Danio rerio micu2 – Calcium uptake protein 2, mitochondrial

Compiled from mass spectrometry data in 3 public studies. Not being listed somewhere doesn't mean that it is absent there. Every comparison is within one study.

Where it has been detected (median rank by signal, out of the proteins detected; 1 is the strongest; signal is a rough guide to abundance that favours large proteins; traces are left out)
  PAC2 cells: no. 2800 of 6400 (1 study)
  atrium: no. 3500 of 5300 (1 study)
  larval trunk: no. 4300 of 6800 (1 study)